# cyaY (Iron-sulfur cluster assembly protein CyaY), Pseudomonas aeruginosa [Q9HTS5]

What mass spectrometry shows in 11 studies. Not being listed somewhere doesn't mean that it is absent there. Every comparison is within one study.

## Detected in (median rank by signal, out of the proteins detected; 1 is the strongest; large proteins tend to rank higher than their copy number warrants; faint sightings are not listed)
• cultured cells | #1600 of 3100 (10 studies, middle half 1300 to 1800)
• cultured cells (Pseudomonas aeruginosa with Pseudomonas phage phiKZ) | #2300 of 3300 (1 study)

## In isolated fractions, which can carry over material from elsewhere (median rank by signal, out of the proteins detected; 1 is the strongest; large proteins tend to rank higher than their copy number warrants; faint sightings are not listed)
• cultured cells, soluble fraction | #490 of 2200 (1 study)

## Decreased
• carbenicillin (4 h) vs untreated 4 h control [Pseudomonas aeruginosa clinical isolate LESB58 grown in cation-adjusted Mueller-Hinton broth]: 2× (n=4)